## Saccharomyces cerevisiae HHT1, Histone H3

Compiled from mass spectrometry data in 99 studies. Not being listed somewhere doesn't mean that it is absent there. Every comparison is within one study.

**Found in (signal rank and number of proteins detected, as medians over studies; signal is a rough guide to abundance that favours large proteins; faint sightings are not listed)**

• cultured cells [no. 350 of 3000 (81 studies, middle half 240 to 610)]
• meiotic cells [no. 430 of 2600 (1 study)]
• colonies [no. 970 of 2500 (1 study)]

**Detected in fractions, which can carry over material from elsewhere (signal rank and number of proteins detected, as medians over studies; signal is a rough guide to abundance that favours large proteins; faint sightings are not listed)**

• cultured cells, chromatin [no. 44 of 4300 (2 studies, 27 to 62)]
• cultured cells, pellet fraction (high molecular weight complexes) [no. 23 of 830 (1 study)]
• cultured cells, 24,000 g pellet [no. 160 of 3400 (1 study)]
• cultured cells, mitochondria [no. 160 of 2800 (5 studies, 110 to 240)]
• cultured cells, 78,000 g pellet [no. 180 of 2800 (1 study)]
• cultured cells, 12,000 g pellet [no. 220 of 3600 (1 study)]
• cultured cells, 1,000 g pellet [no. 230 of 3900 (1 study)]
• cultured cells, 3,000 g pellet [no. 290 of 3900 (1 study)]
• cultured cells, 6,000 g pellet [no. 310 of 4000 (1 study)]
• cultured cells, ER membranes, Elo3 immunoisolation [no. 220 of 2100 (1 study)]
• cultured cells, ER membranes, Rtn1 immunoisolation [no. 230 of 2300 (1 study)]
• cultured cells, insoluble fraction [no. 290 of 3000 (2 studies, 200 to 380)]
• cultured cells, nucleus [no. 330 of 3400 (2 studies, 4 to 660)]
• cultured cells, soluble fraction [no. 300 of 2200 (2 studies, 150 to 450)]
• cultured cells, size-exclusion fraction 5 (high molecular weight) [no. 180 of 610 (1 study)]
• cultured cells, vacuolar membrane [no. 370 of 2600 (1 study)]
• cultured cells, carbonate-washed membranes [no. 530 of 2900 (1 study)]
• cultured cells, cytosol [no. 730 of 2600 (1 study)]
• cultured cells, crude membranes [no. 920 of 3500 (1 study)]

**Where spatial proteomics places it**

• nucleus [yeast cells]

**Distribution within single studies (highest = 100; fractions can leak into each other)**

• fractions of cultured cells: carbonate-washed membranes 100, crude membranes 56, whole 38, ER membranes, Rtn1 immunoisolation 25
• fractions of cultured cells: 100 kDa filter retentate 100, 30 kDa filter retentate 1
• fractions of cultured cells: 78,000 g pellet 100, 24,000 g pellet 96, 1,000 g pellet 79, 12,000 g pellet 64, down to cytosol 15

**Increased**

• Saccharomyces cerevisiae chemostat cultures at dilution rate 0.2 per hour; nitrogen limitation (C/N 30) vs carbon limitation: 1.9x (n=2)
• Saccharomyces cerevisiae chemostat cultures at dilution rate 0.2 per hour; nitrogen limitation (C/N 50) vs carbon limitation: 1.9x (n=2)
• Saccharomyces cerevisiae chemostat cultures at dilution rate 0.2 per hour; nitrogen limitation (C/N 115) vs carbon limitation: 2.4x (n=2)
• Saccharomyces cerevisiae anchor-away strain cells; Hsf1 depletion with Msn2/Msn4 deletion vs control strain, at 37 °C for 30 min: 1.6x (n=3)

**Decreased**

• chromatin fraction of alpha-factor G1-arrested Saccharomyces cerevisiae cells; Zeocin vs untreated, in wild-type cells: 3.7x (n=3)
• NP-40-soluble fraction of Saccharomyces cerevisiae cells; Q97-GFP vs Q25-GFP expression for 4.5 h in GAL-Mia40 cells: 1.5x (n=3)

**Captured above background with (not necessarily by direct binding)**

• TAP-tag purifications from Saccharomyces cerevisiae cells vs total protein extract of Saccharomyces cerevisiae cells; Dhh1-TAP pull-down vs total extract: quantified only in Dhh1 pull-down (n=3)
• TAP-tag purifications from Saccharomyces cerevisiae cells vs total protein extract of Saccharomyces cerevisiae cells; Lsm1-TAP pull-down vs total extract: quantified only in Lsm1 pull-down (n=3)
• TAP-tag purifications from Saccharomyces cerevisiae cells vs total protein extract of Saccharomyces cerevisiae cells; Lsm7-TAP pull-down vs total extract: quantified only in Lsm7 pull-down (n=3)
• TAP-tag purifications from Saccharomyces cerevisiae cells vs total protein extract of Saccharomyces cerevisiae cells; Pab1-TAP pull-down vs total extract: quantified only in Pab1 pull-down (n=3)
• anti-GFP pull-downs from Saccharomyces cerevisiae cells; GFP-Psf2 pull-down vs untagged control, S phase: 3.4x (n=3)
• anti-GFP pull-downs from Saccharomyces cerevisiae cells; GFP-Psf2 pull-down vs untagged control, hydroxyurea-arrested S phase: 4.5x (n=3)
• anti-FLAG pull-downs of Sgo1-6His-3FLAG from benomyl-arrested Saccharomyces cerevisiae cells vs anti-FLAG pull-downs of untagged Sgo1 from benomyl-arrested Saccharomyces cerevisiae cells; Sgo1-FLAG pull-down vs untagged control: 3.5x (n=5)
• GFP-Trap pull-downs from baker's yeast cells; Pwp2-GFP pull-down vs GFP alone, both with empty vector: 4.4x (n=4)
• GFP-Trap pull-downs from baker's yeast cells; Pwp2-GFP pull-down vs GFP alone, both with b2-DHFR clogger induced: 3.4x (n=4)
• GFP-Trap pull-downs from baker's yeast cells; Utp18-GFP pull-down vs GFP alone, both with empty vector: 2.3x (n=4)

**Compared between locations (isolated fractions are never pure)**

• high-speed sedimentation fractions of cross-linked lysate of Saccharomyces cerevisiae cells expressing Myc-tagged Tpk3; pellet vs supernatant fraction, unstressed: 3.9x higher (n=3)
• Saccharomyces cerevisiae cells expressing Elo3 bait grown in SCD complete medium; Elo3-isolated ER membranes vs whole cell lysate: 2.5x higher (n=3)
• Saccharomyces cerevisiae cells expressing Rtn1 bait grown in SCD complete medium; Rtn1-isolated ER membranes vs whole cell lysate: 2.4x higher (n=3)